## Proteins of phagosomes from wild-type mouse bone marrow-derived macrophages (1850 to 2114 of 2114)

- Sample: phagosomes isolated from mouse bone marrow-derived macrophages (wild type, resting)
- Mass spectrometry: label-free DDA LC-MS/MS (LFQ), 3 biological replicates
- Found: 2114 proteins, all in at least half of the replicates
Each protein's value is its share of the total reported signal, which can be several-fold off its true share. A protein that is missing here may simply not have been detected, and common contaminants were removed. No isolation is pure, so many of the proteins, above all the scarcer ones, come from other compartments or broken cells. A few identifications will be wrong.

symbol	accession	share (ppm)	known_location
Abca3	Q8R420	9.1	endosome and multivesicular body membrane
Tk1	P04184	9	cytoplasm
Tecpr1	Q80VP0	9	cytoplasmic vesicle and autophagosome membrane
Prkaa1	Q5EG47	9	cytoplasm and nucleus
Tmem214	Q8BM55	9	endoplasmic reticulum
Nipsnap2	O55126	9	mitochondrion and cytoplasm
Vamp2	P63044	9	cytoplasmic vesicle and secretory vesicle
Apool	Q78IK4	8.9	mitochondrion
Smap	Q9R0P4	8.9	
Cnot1	Q6ZQ08	8.8	cytoplasm and p-body
C1qa	P98086	8.8	secreted and cell surface
Bin1	O08539	8.8	nucleus and cytoplasm
Srpra	Q9DBG7	8.8	endoplasmic reticulum
Cul3	Q9JLV5	8.8	nucleus and Golgi
Gyg1	Q9R062	8.8	cytoplasm and nucleus
Stub1	Q9WUD1	8.7	cytoplasm and nucleus
Tomm70	Q9CZW5	8.7	mitochondrion
Smndc1	Q8BGT7	8.7	nucleus and cajal body
Rit1	P70426	8.6	cell membrane
Msra	Q9D6Y7	8.6	mitochondrion and cytoplasm
Tmod3	Q9JHJ0	8.6	cytoplasm and cytoskeleton
Cfdp1	O88271	8.5	chromosome and centromere
Rpl15	Q9CZM2	8.5	cytoplasm
Mycbp	Q9EQS3	8.5	cytoplasm and nucleus
Rheb	Q921J2	8.4	endomembrane system and lysosome
Parvb	Q9ES46	8.4	cell junction and focal adhesion
Copb2	O55029	8.4	cytoplasm and cytosol
Fmr1	P35922	8.4	cytoplasm and cytoplasmic ribonucleoprotein granule
Sec63	Q8VHE0	8.3	endoplasmic reticulum
Pi4k2b	Q8CBQ5	8.3	cytoplasm and cytosol
Rnf128	Q9D304	8.2	cytoplasm and endomembrane system
Acot9	Q9R0X4	8.2	mitochondrion
Aldh6a1	Q9EQ20	8.1	mitochondrion
Slirp	Q9D8T7	8.1	mitochondrion and nucleus
Mob1a/Mob1b	Q921Y0	8.1	
Cdc42bpb	Q7TT50	8	cytoplasm and cell membrane
Psmc6	P62334	8	cytoplasm and nucleus
Decr2	Q9WV68	8	peroxisome
Otud4	B2RRE7	8	cytoplasm and nucleus
Plscr4	P58196	7.9	cell membrane and nucleus
Clasp2	Q8BRT1	7.9	cytoplasm and cytoskeleton
Ufm1	P61961	7.9	nucleus and cytoplasm
Ap5z1	Q3U829	7.8	cytoplasm and nucleus
Clip2	Q9Z0H8	7.8	cytoplasm and cytoskeleton
H6pd	Q8CFX1	7.8	endoplasmic reticulum
Mtx1	P47802	7.8	mitochondrion
Tbl1xr1	Q8BHJ5	7.7	nucleus
Gga1	Q8R0H9	7.7	Golgi and endosome membrane
Trappc2	Q9CQP2	7.7	cytoplasm and perinuclear region
Manba	Q8K2I4	7.7	lysosome
Gatad2a	Q8CHY6	7.7	nucleus and chromosome
Rpl18	P35980	7.6	cytoplasm and cytosol
Rpl35a	O55142	7.6	cytoplasm
Tax1bp1	Q3UKC1	7.6	cytoplasm and mitochondrion
Acat2	Q8CAY6	7.6	cytoplasm and cytosol
Rpl28	P41105	7.6	cytoplasm
Mt1	P02802	7.5	
Zc3h15	Q3TIV5	7.5	cytoplasm and nucleus
Dnajb4	Q9D832	7.5	cytoplasm and cell membrane
Dnajc9	Q91WN1	7.5	nucleus and cytoplasm
Zfyve26	Q5DU37	7.5	cytoplasm and cytoskeleton
Hnrnpc	Q9Z204	7.4	nucleus
D17h6s53e	Q9Z1R4	7.4	
Trip12	G5E870	7.3	nucleus and nucleoplasm
Sorbs3	Q9R1Z8	7.3	cell junction and focal adhesion
Carm1	Q9WVG6	7.3	nucleus and cytoplasm
Tigar	Q8BZA9	7.3	cytoplasm and nucleus
Mgrn1	Q9D074	7.2	early endosome and cytoplasm
Apobec1	P51908	7.2	cytoplasm and nucleus
Elmod2	Q8BGF6	7.2	
Q8C708	Q8C708	7.2	membrane
Ankh	Q9JHZ2	7.1	cell membrane
Fgg	Q8VCM7	7.1	secreted
Stx17	Q9D0I4	7	endoplasmic reticulum and smooth endoplasmic reticulum membrane
Parp1	P11103	7	chromosome and nucleus
Ttc7b	E9Q6P5	7	cytoplasm and cytosol
Ndufb4	Q9CQC7	7	mitochondrion
Slc23a2	Q9EPR4	6.9	cell membrane
Rpl24	Q8BP67	6.9	cytoplasm
Tnfrsf26	P83626	6.8	membrane
Tm7sf3	Q9CRG1	6.8	cell membrane
Cisd2	Q9CQB5	6.8	endoplasmic reticulum and mitochondrion
Mob2	Q8VI63	6.7	nucleus and cytoplasm
Copa	Q8CIE6	6.7	cytoplasm and Golgi
Dnase2	P56542	6.7	lysosome
Exoc3	Q6KAR6	6.7	cytoplasm and perinuclear region
Calcrl	Q9R1W5	6.6	cell membrane
Grpel1	Q99LP6	6.6	mitochondrion
Dync1li2	Q6PDL0	6.6	cytoplasm and cytoskeleton
Heatr5b	Q8C547	6.6	cytoplasm and perinuclear region
Psmc2	P46471	6.6	cytoplasm
Kif2c	Q922S8	6.6	cytoplasm and cytoskeleton
Farsa	Q8C0C7	6.5	cytoplasm
Yy1/Yy2	Q00899	6.5	nucleus and cytoplasm
Prps1/Prps2	Q9D7G0	6.5	
Spc25	Q3UA16	6.5	nucleus and chromosome
Kif2a	P28740	6.5	cytoplasm and cytoskeleton
Borcs6	Q9D6W8	6.4	lysosome
Slc25a10	Q9QZD8	6.4	mitochondrion
Stx11	Q9D3G5	6.3	membrane and Golgi
Glrx3	Q9CQM9	6.3	cytoplasm and cytosol
Ctnna1	P26231	6.3	cytoplasm and cytoskeleton
Mvp	Q9EQK5	6.3	cytoplasm and nucleus
Rufy3	Q9D394	6.2	cytoplasm and endomembrane system
Lactb	Q9EP89	6.2	mitochondrion
Spp1	P10923	6.2	secreted
Sirt2	Q8VDQ8	6.2	nucleus and cytoplasm
Pcolce	Q61398	6.2	secreted
Nup98	Q6PFD9	6.2	nucleus and nuclear pore complex
Fam219a	Q9D772	6.1	
Commd8	Q9CZG3	6.1	cytoplasm and nucleus
Usp14	Q9JMA1	6	cytoplasm and cell membrane
Rack1	P68040	6	cell membrane and cytoplasm
Dennd10	Q9D8N2	5.9	late endosome
Snrpf	P62307	5.9	cytoplasm and cytosol
Naxd	Q9CZ42	5.9	mitochondrion
Tmx4	Q8C0L0	5.9	nucleus and endoplasmic reticulum
Cdkn2aip	Q8BI72	5.8	nucleus and nucleoplasm
Commd9	Q8K2Q0	5.7	nucleus and cytoplasmic vesicle
Tmtc3	Q8BRH0	5.7	membrane and endoplasmic reticulum
Znrf1	Q91V17	5.7	endosome and lysosome
Stk25/Stk26/Stk24	Q9Z2W1	5.7	cytoplasm and Golgi
Dhodh	O35435	5.7	mitochondrion
Snx18	Q91ZR2	5.6	endomembrane system and endosome membrane
Exoc8	Q6PGF7	5.6	cytoplasm and perinuclear region
Il6st	Q00560	5.6	cell membrane
Me2	Q99KE1	5.6	mitochondrion
Map3k7	Q62073	5.6	cytoplasm and cell membrane
Txnrd1	Q9JMH6	5.5	cytoplasm
Rcsd1	Q3UZA1	5.5	
Triobp	Q99KW3	5.5	nucleus and cytoplasm
Ipo5	Q8BKC5	5.5	cytoplasm and nucleus
Blnk	Q9QUN3	5.5	cytoplasm and cell membrane
Tprg1l	Q9DBS2	5.5	cytoplasmic vesicle and secretory vesicle
Rpl19	P84099	5.4	cytoplasm
Csnk2a1	Q60737	5.4	nucleus
Rbm33	Q9CXK9	5.4	nucleus and cytoplasm
Ndufa13	Q9ERS2	5.4	mitochondrion and nucleus
Pip4k2b	Q80XI4	5.4	endoplasmic reticulum and cell membrane
Nkiras2	Q9CR56	5.3	cytoplasm
Dnajc11	Q5U458	5.3	mitochondrion
Mrgpre	Q91ZB7	5.3	cell membrane
Rspry1	Q8BVR6	5.3	secreted
Arhgap10	Q6Y5D8	5.3	cytoplasm and perinuclear region
Prkar2b	P31324	5.2	cytoplasm and cell membrane
Ldhb	P16125	5.2	cytoplasm and mitochondrion
Tgfbr2	Q62312	5.2	cell membrane and membrane raft
Aprt	P08030	5.2	cytoplasm
Srp14	P16254	5.2	cytoplasm
Bcl10	Q9Z0H7	5.1	cytoplasm and membrane raft
Poglut1	Q8BYB9	5.1	endoplasmic reticulum
Psme2	P97372	5.1	
Wdr44	Q6NVE8	5	cytoplasm and cytosol
Stk16	O88697	4.9	cytoplasm and perinuclear region
Mtm1	Q9Z2C5	4.9	cytoplasm and cell membrane
Epha2	Q03145	4.9	cell membrane and cell projection
Znf638	Q61464	4.9	nucleus
Svil	Q8K4L3	4.8	cell membrane and cytoplasm
Bet1	O35623	4.8	endoplasmic reticulum and Golgi
Tubb2a	Q7TMM9	4.8	cytoplasm and cytoskeleton
Mfsd8	Q8BH31	4.7	endosome membrane and lysosome
Il2rg	P34902	4.7	cell membrane and cell surface
Arhgap24	Q8C4V1	4.7	cytoplasm and cytoskeleton
Ncf4	P97369	4.6	cytoplasm and cytosol
Qars1	Q8BML9	4.6	cytoplasm and cytosol
Psmb6	Q60692	4.6	cytoplasm and nucleus
Acsl3	Q9CZW4	4.6	mitochondrion and peroxisome
Hook3	Q8BUK6	4.6	cytoplasm and cytoskeleton
Morf4l2	Q9R0Q4	4.5	nucleus
Wars1	P32921	4.5	cytoplasm
Sphk2	Q9JIA7	4.5	lysosome and cytoplasm
Myo9b	Q9QY06	4.5	cytoplasm and cell cortex
Rrm2	P11157	4.4	cytoplasm and nucleus
Lemd3	Q9WU40	4.4	nucleus
Arpc5l	Q9D898	4.4	cytoplasm and cytoskeleton
Eif4e2	Q8BMB3	4.4	cytoplasm and p-body
Pkp1	P97350	4.3	nucleus and cytoplasm
Fam219b	Q14DQ1	4.3	
Nek7	Q9ES74	4.3	nucleus and cytoplasm
Yme1l1	O88967	4.2	mitochondrion
Swap70	Q6A028	4.2	cytoplasm and cell membrane
Bltp1	A2AAE1	4.2	cell membrane and endoplasmic reticulum
Thoc6	Q5U4D9	4.1	nucleus
Csnk1d/Csnk1e	Q9DC28	4.1	cytoplasm and nucleus
Clasp1	Q80TV8	4	cytoplasm and cytoskeleton
Acot8	P58137	4	peroxisome
Cd151	O35566	4	cell membrane
Nelfa	Q8BG30	3.9	nucleus
Eloc	P83940	3.9	nucleus
Dlg1	Q811D0	3.9	cell membrane and basolateral cell membrane
Rubcn	Q80U62	3.8	late endosome and lysosome
Anln	Q8K298	3.8	nucleus and cytoplasm
Fam162a	Q9D6U8	3.8	mitochondrion
Adnp	Q9Z103	3.8	nucleus and chromosome
Aldh18a1	Q9Z110	3.7	mitochondrion
Ptpn9	O35239	3.7	cytoplasm
Htra1	Q9R118	3.7	cell membrane and secreted
Dbt	P53395	3.7	mitochondrion
Ktn1	Q61595	3.7	endoplasmic reticulum
Otub1	Q7TQI3	3.7	cytoplasm
Nmt1	O70310	3.7	cytoplasm and cytosol
Wdr5	P61965	3.7	nucleus
Mlst8	Q9DCJ1	3.6	lysosome and cytoplasm
Pkn1	P70268	3.6	cytoplasm and nucleus
Higd1a	Q9JLR9	3.6	mitochondrion
Ppip5k2	Q6ZQB6	3.6	cytoplasm and cytosol
Aimp1	P31230	3.6	nucleus and cytoplasm
Col2a1	P28481	3.5	secreted and extracellular space
Ndufs8	Q8K3J1	3.5	mitochondrion
Ndufa7	Q9Z1P6	3.5	mitochondrion
Angptl2	Q9R045	3.4	secreted
Psme1	P97371	3.4	
Camlg	P49070	3.4	endoplasmic reticulum
Tnrc6b	Q8BKI2	3.4	cytoplasm and p-body
Mef2a	Q60929	3.3	nucleus
Kif1c/Kif1a	O35071	3.3	cytoplasm and cytoskeleton
Hspa13	Q8BM72	3.3	microsome and endoplasmic reticulum
Tor3a	Q9ER38	3.3	cytoplasm and endoplasmic reticulum
Cope	O89079	3.3	cytoplasm and Golgi
Ppt2	O35448	3.2	lysosome
Ptdss1	Q99LH2	3.2	endoplasmic reticulum
Cbr3	Q8K354	3.1	cytoplasm
Ccdc51	Q3URS9	3.1	mitochondrion
Hmga2	P52927	3	nucleus
Tnfrsf1a	P25118	3	cell membrane and Golgi
Timm44	O35857	3	mitochondrion
Mt2	P02798	3	
Tex2	Q6ZPJ0	2.9	endoplasmic reticulum and nucleus
Pold1	P52431	2.9	nucleus
Rtf2	Q99K95	2.9	chromosome
Zw10	O54692	2.7	cytoplasm and endoplasmic reticulum
Ctdspl	P58465	2.6	nucleus
Tspan13	Q9D8C2	2.6	membrane
Abcc5	Q9R1X5	2.6	basolateral cell membrane and Golgi
Mcm7	Q61881	2.6	nucleus and chromosome
Galnt2	Q6PB93	2.5	Golgi and secreted
Fuca2	Q99KR8	2.5	secreted
Ndufaf2	Q59J78	2.5	mitochondrion
Pik3cg	Q9JHG7	2.5	cytoplasm and cell membrane
Kif3b	Q61771	2.5	cytoplasm and cytoskeleton
Psmc5	P62196	2.5	cytoplasm and nucleus
Uqcrfs1	Q9CR68	2.4	mitochondrion
Eml4	Q3UMY5	2.3	cytoplasm and cytoskeleton
Tgm2	P21981	2.3	cytoplasm and cytosol
Dars1	Q922B2	2.3	cytoplasm
Actr1a	P61164	2.2	cytoplasm and cytoskeleton
Parp2	O88554	2.2	nucleus and chromosome
Tubb6	Q922F4	2.1	cytoplasm and cytoskeleton
Specc1l	Q2KN98	2	cytoplasm and cytoskeleton
Rbx1	P62878	2	cytoplasm and nucleus
Rhot1	Q8BG51	1.9	mitochondrion
Dhrsx	Q8VBZ0	1.9	lipid droplet and secreted
Pycard	Q9EPB4	1.8	cytoplasm and inflammasome
Trio	Q0KL02	1.8	cytoplasm and cell projection
Tlr3	Q99MB1	1.8	endoplasmic reticulum and endosome membrane
Hspg2	Q05793	1.7	secreted and extracellular space
Pbdc1	Q9D0B6	1.7	
Capn7	Q9R1S8	1.7	nucleus
Poglut2	Q9JHP7	1.7	endoplasmic reticulum
Edc3	Q8K2D3	1.6	cytoplasm and p-body
Cd300c2	Q7TSN2	1.6	cell membrane
Fam20c	Q5MJS3	1.2	Golgi and secreted
Rfc3	Q8R323	1.1	nucleus
Usp7	Q6A4J8	1	nucleus and cytoplasm
Fasn	P19096	0.68	cytoplasm and melanosome